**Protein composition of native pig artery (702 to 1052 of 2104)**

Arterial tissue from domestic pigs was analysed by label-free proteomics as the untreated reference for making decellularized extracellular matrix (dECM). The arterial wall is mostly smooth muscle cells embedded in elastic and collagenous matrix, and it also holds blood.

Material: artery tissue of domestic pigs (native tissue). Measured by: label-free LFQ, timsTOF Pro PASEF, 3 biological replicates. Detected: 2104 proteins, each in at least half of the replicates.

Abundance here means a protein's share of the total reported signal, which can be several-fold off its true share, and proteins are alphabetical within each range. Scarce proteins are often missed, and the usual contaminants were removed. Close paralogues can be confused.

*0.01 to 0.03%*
  Signal recognition particle subunit SRP72 (A0A286ZZP8)
  LRRcap domain-containing protein (A0A287A8X8)
  Anoctamin (A0A287A905)
  Microtubule-associated protein (A0A287B5L5)
  Nesprin-1 (A0A480HMV6)
  ATP-dependent 6-phosphofructokinase (A0A480K104)
  Olfactomedin-like protein 1 isoform X1 (A0A480KTC7)
  Neuroblast differentiation-associated protein AHNAK isoform X1-like (A0A480LDB5)
  AP-2 complex subunit alpha (A0A480T870)
  C-type mannose receptor 2 (A0A480TZF6)
  Glutathione transferase (A0A480VB45)
  Ornithine--oxo-acid aminotransferase (A0A4X1SDG7)
  NADH dehydrogenase [ubiquinone] flavoprotein 1, mitochondrial (A0A4X1SZP7)
  Ig-like domain-containing protein (A0A4X1TEH6)
  Nucleolin (A0A4X1TI48)
  apyrase (A0A4X1TRV4)
  Spectrin alpha chain, non-erythrocytic 1 (A0A4X1TS39)
  Phosphoinositide phospholipase C (A0A4X1TUE7)
  Glyoxalase domain-containing protein 4 (A0A4X1TY74)
  Heat shock-related 70 kDa protein 2 (A0A4X1UED9)
  Tensin-1 (A0A4X1UM50)
  Cytoplasmic dynein 1 intermediate chain 2 isoform 4 (A0A4X1VH50)
  DCC-interacting protein 13-alpha (A0A4X1VJV2)
  Plexin-A4 isoform X1 (A0A4X1VTP0)
  Microtubule-actin cross-linking factor 1 (A0A4X1VUN3)
  Fibronectin type III domain-containing protein 1 (A0A4X1VV11)
  Tubulin beta chain (A0A5G2RIM4)
  Alpha-1,4-N-acetylglucosaminyltransferase (A4GALT)
  Uncharacterized protein (ABCE1)
  Uncharacterized protein (ACAD8)
  Uncharacterized protein (ACADSB)
  Uncharacterized protein (ACADVL)
  Uncharacterized protein (ACAT1)
  Uncharacterized protein (ACOT4)
  Actin-related protein 10 (ACTR10)
  Adenylate kinase isoenzyme 1 (AK1)
  Aldedh domain-containing protein (ALDH3A2)
  Aldedh domain-containing protein (ALDH6A1)
  AP-2 complex subunit mu (AP2M1)
  Acylamino-acid-releasing enzyme (APEH)
  PRA1 family protein 3 (ARL6IP5)
  Uncharacterized protein (ARL8A)
  ArsA/GET3 Anion-transporting ATPase-like domain-containing protein (ASNA1)
  TPR_REGION domain-containing protein (ASPH)
  Autophagy_act_C domain-containing protein (ATG3)
  ATP synthase F(0) complex subunit B1, mitochondrial (ATP5PB)
  Vacuolar proton pump subunit B (ATP6V1B2)
  B-cell receptor-associated protein (BCAP31)
  Bleomycin hydrolase (BLMH)
  AB hydrolase-1 domain-containing protein (BPHL)
  Cilia- and flagella-associated protein 418 (C4H8orf37)
  Complement component C7 (C7)
  Complement component C8G (C8G)
  Malectin domain-containing protein (CABP1)
  Calcium/calmodulin-dependent protein kinase type II subunit delta (CAMK2D)
  Catalase (CAT)
  Uncharacterized protein (CAVIN3)
  Uncharacterized protein (CCN3)
  Uncharacterized protein (CD109)
  Hsp90 chaperone protein kinase-targeting subunit (CDC37)
  Uncharacterized protein (CDIPT)
  Fibrillar collagen NC1 domain-containing protein (COL5A1)
  Coatomer subunit alpha (COPA)
  COP9 signalosome complex subunit 2 (COPS2)
  COP9 signalosome complex subunit 3 (COPS3)
  COP9 signalosome complex subunit 4 (COPS4)
  COP9 signalosome complex subunit 6 (COPS6)
  Uncharacterized protein (CPNE3)
  Lambda-crystallin homolog (CRYL1)
  Tyrosine-protein kinase (CSK)
  Protein kinase domain-containing protein (CSNK2A1)
  Uncharacterized protein (CTNNB1)
  CULLIN_2 domain-containing protein (CUL1)
  Uncharacterized protein (DAAM1)
  Aspartate--tRNA ligase, cytoplasmic (DARS1)
  ADF-H domain-containing protein (DBNL)
  ATP-dependent RNA helicase DDX1 (DDX1)
  RNA helicase (DDX17)
  Spliceosome RNA helicase DDX39B (DDX39B)
  Acetyltransferase component of pyruvate dehydrogenase complex (DLAT)
  Dihydrolipoyllysine-residue succinyltransferase component of 2-oxoglutarate dehydrogenase complex, mitochondrial (DLST)
  Uncharacterized protein (DNAJA2)
  Uncharacterized protein (DNPEP)
  Uncharacterized protein (DPP7)
  Uncharacterized protein (DST)
  ZZ-type domain-containing protein (DTNA)
  Dynein light intermediate chain (DYNC1LI2)
  Dynein light chain (DYNLL1)
  Elongation factor 1-beta (EEF1B)
  Tr-type G domain-containing protein (EEFSEC)
  Eukaryotic translation initiation factor 3 subunit E (EIF3E)
  Eukaryotic translation initiation factor 3 subunit F (EIF3F)
  Eukaryotic translation initiation factor 3 subunit I (EIF3I)
  Eukaryotic translation initiation factor 3 subunit L (EIF3L)
  Eukaryotic translation initiation factor 6 (EIF6)
  Ubiquitin-like domain-containing protein (ELOB)
  Elongin-C (ELOC)
  LEM domain-containing protein (EMD)
  ERO1-like protein alpha (ERO1A)
  Eukaryotic peptide chain release factor subunit 1 (ETF1)
  Electron transfer flavoprotein-ubiquinone oxidoreductase (ETFDH)
  Exocyst complex component 5 (EXOC5)
  PCI domain-containing protein (F1RKW8)
  Importin-5 isoform X1 (F1RP44)
  V-type proton ATPase subunit a (F1S1D6)
  Papilin, proteoglycan like sulfated glycoprotein (F1S3J7)
  Sorbin and SH3 domain-containing protein 1 isoform X1 (F1SC49)
  Rho guanine nucleotide exchange factor 17 (F1SUT6)
  Fatty acid-binding protein, heart (FABP3)
  Fatty acid binding protein 5 (FABP5)
  Fumarylacetoacetase (FAH)
  Constitutive coactivator of PPAR-gamma-like protein 1 (FAM120A)
  Uncharacterized protein (FAM98A)
  Phenylalanine--tRNA ligase (FARSA)
  Phenylalanyl-tRNA synthetase beta subunit (FARSB)
  3-hydroxyacyl-[acyl-carrier-protein] dehydratase (FASN)
  Fibrinogen-like protein 2 (FGL2)
  Fumarate hydratase, mitochondrial (FH)
  Uncharacterized protein (FHL2)
  Peptidylprolyl isomerase (FKBP10)
  Fascin (FSCN1)
  Ferritin (FTH1)
  Glutamine amidotransferase class 1 domain containing 3 (GATD3A)
  Glutamine--fructose-6-phosphate transaminase (isomerizing) (GFPT1)
  Guanine nucleotide-binding protein G(I) subunit alpha-1 isoform 1 (GNAI1)
  WD_REPEATS_REGION domain-containing protein (GNB4)
  GRASP55_65 domain-containing protein (GORASP2)
  Glycerol-3-phosphate dehydrogenase, mitochondrial (GPD2)
  Glutathione peroxidase 1 (GPX1)
  Tr-type G domain-containing protein (GSPT1)
  Glutathione S-transferase (GSTM3)
  Hydroxyacyl-coenzyme A dehydrogenase, mitochondrial (HADH)
  Uncharacterized protein (HADHB)
  Hemicentin-1 (HMCN1)
  Uncharacterized protein (HNRNPA0)
  RRM domain-containing protein (HNRNPC)
  Uncharacterized protein (HNRNPDL)
  Uncharacterized protein (HNRNPH3)
  Hydroxysteroid (17-beta) dehydrogenase 12 (HSD17B12)
  Peroxisomal multifunctional enzyme type 2 isoform 2 (HSD17B4)
  Heat shock 110 kDa protein (HSPH1)
  Heterogeneous nuclear ribonucleoprotein U-like protein 2 (I3LUR1)
  Isocitrate dehydrogenase (IDH3A)
  Uncharacterized protein (IGBP1)
  Uncharacterized protein (IGFBP7)
  MICOS complex subunit MIC60 (IMMT)
  IPPc domain-containing protein (INPP5A)
  Isochorismatase domain-containing protein (ISOC1)
  Inositol-3-phosphate synthase 1 (ISYNA1)
  Integrin_alpha2 domain-containing protein (ITGA5)
  Integrin_alpha2 domain-containing protein (ITGAV)
  Inter-alpha-trypsin inhibitor heavy chain H2 (ITIH2)
  ANK_REP_REGION domain-containing protein (KANK1)
  Uncharacterized protein (KHSRP)
  Uncharacterized protein (KNG1)
  Cysteine-S-conjugate beta-lyase 2 (KYAT3)
  T-complex protein 1 subunit epsilon (L7PBE6)
  LIM and SH3 domain protein 1 (LASP1)
  Lipase maturation factor (LMF2)
  Uncharacterized protein (LMNB2)
  Cytochrome c domain-containing protein (LOC100525869)
  SpaA domain-containing protein (LOC100626015)
  Nipsnap homolog 3B (LOC100739365)
  Eukaryotic translation initiation factor 3 subunit C (LOC110260088)
  Uncharacterized protein (LTBP1)
  Lysozyme C-3 (LYZ)
  Macro domain-containing protein (MACROD1)
  Macro domain-containing protein (MACROH2A1)
  Protein kinase domain-containing protein (MAP3K20)
  Mitogen-activated protein kinase (MAPK3)
  APC-binding protein EB1 (MAPRE1)
  Uncharacterized protein (MATR3)
  Myoglobin (MB)
  Uncharacterized protein (MCAM)
  NADP-dependent malic enzyme (ME1)
  Uncharacterized protein (MEGF6)
  Methionine aminopeptidase 2 (METAP2)
  Methyltransferase like 7A (METTL7A)
  72 kDa gelatinase (MMP-2)
  Mannose-6-phosphate isomerase (MPI)
  Uncharacterized protein (MRC1)
  C-1-tetrahydrofolate synthase, cytoplasmic (MTHFD1)
  Interferon-induced GTP-binding protein Mx1 (MX1)
  Uncharacterized protein (MYO1B)
  Uncharacterized protein (MYO1D)
  Uncharacterized protein (MYO1E)
  NAC-A/B domain-containing protein (NACA)
  Alpha-soluble NSF attachment protein (NAPA)
  Nicotinate phosphoribosyltransferase (NAPRT1)
  Asparagine--tRNA ligase (NARS1)
  NAD(P)H-hydrate epimerase (NAXE)
  Uncharacterized protein (NCAM1)
  Uncharacterized protein (NCKAP1)
  E3 ubiquitin-protein ligase (NEDD4)
  Protein kinase domain-containing protein (NEK9)
  Nexilin isoform X1 (NEXN)
  Nucleoside diphosphate kinase (NME1)
  Nucleoside diphosphate kinase (NME3)
  Proton-translocating NAD(P)(+) transhydrogenase (NNT)
  Non-POU domain-containing octamer-binding protein (NONO)
  S10_plectin domain-containing protein (NUDT3)
  Nuclear transport factor 2 (NUTF2)
  Obg-like ATPase 1 (OLA1)
  Ubiquitin thioesterase (OTUB1)
  Serine/threonine-protein kinase OSR1 (OXSR1)
  Peptidase_M24 domain-containing protein (PA2G4)
  AIR carboxylase (PAICS)
  Protein-L-isoaspartate(D-aspartate) O-methyltransferase (PCMT1)
  Protein-serine/threonine kinase (PDK1)
  Protein-serine/threonine kinase (PDK3)
  15 kDa phosphoprotein enriched in astrocytes (PEA15)
  Profilin (PFN2)
  6-phosphogluconolactonase (PGLS)
  Membrane-associated progesterone receptor component 2 (PGRMC2)
  Prohibitin (PHB)
  D-3-phosphoglycerate dehydrogenase (PHGDH)
  LRRNT domain-containing protein (PODN)
  CAP10 domain-containing protein (POGLUT3)
  Uncharacterized protein (PON2)
  NADPH--cytochrome P450 reductase (POR)
  Protein-serine/threonine phosphatase (PPM1B)
  PRKG1_interact domain-containing protein (PPP1R12B)
  Serine/threonine-protein phosphatase 2A 55 kDa regulatory subunit B alpha isoform (PPP2R2A)
  Palmitoyl-protein hydrolase 1 (PPT1)
  Prolyl endopeptidase (PREP)
  cAMP-dependent protein kinase catalytic subunit alpha (PRKACA)
  cAMP-dependent protein kinase regulatory subunit type II alpha (PRKAR2A)
  Protein arginine methyltransferase 1 isoform 1 (PRMT1)
  Proteasome subunit alpha type (PRORP)
  Proteasome subunit alpha type (PSMA2)
  26S protease regulatory subunit 4 (PSMC1)
  26S proteasome AAA-ATPase subunit RPT1 (PSMC2)
  26S proteasome regulatory subunit 8 (PSMC5)
  AAA domain-containing protein (PSMC6)
  26S proteasome non-ATPase regulatory subunit 1 (PSMD1)
  PCI domain-containing protein (PSMD12)
  26S proteasome non-ATPase regulatory subunit 13 (PSMD13)
  26S proteasome non-ATPase regulatory subunit 2 (PSMD2)
  PCI domain-containing protein (PSMD3)
  Polypyrimidine tract-binding protein 1 (PTBP1)
  Non-specific protein-tyrosine kinase (PTK2B)
  Tyrosine-protein phosphatase non-receptor type (PTPN11)
  60 kDa poly(U)-binding-splicing factor (PUF60)
  Uncharacterized protein (PXN)
  Alpha-1,4 glucan phosphorylase (PYGM)
  Complement C1s subcomponent (Q69DK8)
  Dihydropteridine reductase (QDPR)
  Inosine-5-monophosphate dehydrogenase (QRICH1)
  Ras-related protein Rab-1A (RAB1A)
  Ras-related protein Rab-23 (RAB23)
  Small monomeric GTPase (RAB27B)
  Ras-related protein Rab-5A (RAB5A)
  RanBD1 domain-containing protein (RANBP1)
  Uncharacterized protein (RAP1B)
  Chemerin (RARRES2)
  Retinol-binding protein 4 (RBP4)
  Reticulocalbin-1 (RCN1)
  Radixin isoform 1 (RDX)
  Transcription factor p65 isoform 1 (RELA)
  RHOB (RHOB)
  60S ribosomal protein L12 (RPL12)
  60S ribosomal protein L13a (RPL13A)
  Ribosomal_L18A domain-containing protein (RPL18A)
  Large ribosomal subunit protein eL22 (RPL22)
  TRASH domain-containing protein (RPL24)
  60S ribosomal protein L30 (RPL30)
  Uncharacterized protein (RPL37A)
  Ribosomal_L18_c domain-containing protein (RPL5)
  60S acidic ribosomal protein P1 (RPLP1)
  Small ribosomal subunit protein uS15 (RPS13)
  40S ribosomal protein S3a (RPS3A)
  RNA-splicing ligase RtcB homolog (RTCB)
  Small COPII coat GTPase SAR1A (SAR1A)
  Seryl-tRNA synthetase (SARS1)
  Uncharacterized protein (SEC24D)
  WD_REPEATS_REGION domain-containing protein (SEC31A)
  Septin-type G domain-containing protein (SEPTIN10)
  Septin-type G domain-containing protein (SEPTIN11)
  Leukocyte elastase inhibitor (SERPINB1)
  Plasma protease C1 inhibitor (SERPING1)
  Uncharacterized protein (SET)
  Splicing factor 3B subunit 3 (SF3B3)
  Uncharacterized protein (SFXN3)
  Sarcoglycan delta (SGCD)
  S-phase kinase-associated protein 1 (SKP1)
  MHC class I antigen (SLA-2)
  Uncharacterized protein (SLC25A12)
  Staphylococcal nuclease domain-containing protein (SND1)
  Protogenin isoform X1 (SNRNP200)
  Sorting nexin-17 (SNX17)
  PX domain-containing protein (SNX2)
  Uncharacterized protein (SNX27)
  Superoxide dismutase (SOD2)
  Uncharacterized protein (SPTA1)
  Sulfide:quinone oxidoreductase, mitochondrial (SQOR)
  Uncharacterized protein (SRI)
  Signal recognition particle receptor subunit beta (SRPRB)
  Signal transducer and activator of transcription 3 (STAT3)
  PHB domain-containing protein (STOML2)
  Uncharacterized protein (STRAP)
  Uncharacterized protein (SYNCRIP)
  Cytoskeleton-associated protein 1 (TBCB)
  WD_REPEATS_REGION domain-containing protein (TBL1XR1)
  Uncharacterized protein (TLN2)
  GOLD domain-containing protein (TMED9)
  CUE domain-containing protein (TOLLIP)
  Tropomyosin alpha-4 chain (TPM4)
  Peptidase S53 domain-containing protein (TPP1)
  Translationally-controlled tumor protein (TPT1)
  Uncharacterized protein (TRIM25)
  Uncharacterized protein (TRIM28)
  Sulfurtransferase (TST)
  Tubulin alpha chain (TUBA4A)
  Uncharacterized protein (TXNDC5)
  U2 snRNP auxiliary factor large subunit (U2AF2)
  UFM1-activating enzyme (UBA5)
  UBC core domain-containing protein (UBE2M)
  Uncharacterized protein (UBE2V1)
  UDP-glucose 6-dehydrogenase (UGDH)
  Ubiquitin carboxyl-terminal hydrolase 7 (USP7)
  V-SNARE coiled-coil homology domain-containing protein (VAMP3)
  Vitamin-K-epoxide reductase (warfarin-sensitive) (VKORC1)
  Uncharacterized protein (VPS26A)
  Vacuolar protein sorting-associated protein 29 (VPS29)
  Vesicle-fusing ATPase (VPS4B)
  Tryptophan--tRNA ligase, cytoplasmic (WARS1)
  WD_REPEATS_REGION domain-containing protein (WDR82)
  Uncharacterized protein (XPNPEP1)
  Importin N-terminal domain-containing protein (XPO1)
  Tyrosine--tRNA ligase (YARS1)

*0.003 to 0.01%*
  Actin, alpha skeletal muscle (ACTA1)
  V-type proton ATPase subunit H (ATP6V1H)
  Thioredoxin domain-containing protein (ERP44)
  Uncharacterized protein (ESYT2)
  Ferrochelatase (FECH)
  Diadenosine tetraphosphate synthetase (GARS1)
  Phospholipid hydroperoxide glutathione peroxidase (GPX4)
  Glutathione S-transferase omega-1 (GSTO1)
  Histidine--tRNA ligase, cytoplasmic (HARS1)
  Uncharacterized protein (HNRNPF)
  TRIO and F-actin-binding protein isoform 1 (I3LKF2)
  Epimerase domain-containing protein (NDUFA9)
  Uncharacterized protein (PEF1)
  Phosphoacetylglucosamine mutase (PGM3)
  Serine/threonine-protein phosphatase 2A 56 kDa regulatory subunit (PPP2R5D)
  Ribonuclease 4 (RNASE4)
  Alpha-1-antitrypsin (SERPINA1)
  SERPIN domain-containing protein (SERPIND1)
  SF3b1 domain-containing protein (SF3B1)
  Calmodulin (STPG4)
  PKS_ER domain-containing protein (ZADH2)